Title: Oryza sativa COPE1 (Coatomer subunit epsilon-1) [Q9MAX6]

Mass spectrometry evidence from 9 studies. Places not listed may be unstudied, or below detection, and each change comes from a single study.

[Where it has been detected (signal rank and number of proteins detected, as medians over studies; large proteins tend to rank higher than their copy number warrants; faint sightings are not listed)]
- shoot — no. 660 of 4300 (1 study)
- leaf — no. 870 of 7500 (5 studies, 690 to 6700)
- shoot (Oryza sativa with Rhizoctonia solani) — no. 680 of 4300 (1 study)
- seed — no. 810 of 6000 (1 study)
- seedling — no. 940 of 4200 (1 study)
- cultured cells — no. 650 of 1900 (1 study)
- anther — no. 820 of 1700 (1 study)
- leaf (Oryza sativa with Magnaporthe oryzae) — no. 1500 of 2300 (1 study)

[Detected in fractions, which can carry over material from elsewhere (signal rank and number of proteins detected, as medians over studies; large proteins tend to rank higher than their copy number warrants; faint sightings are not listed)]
- shoot, extracellular vesicles — no. 1100 of 3900 (1 study)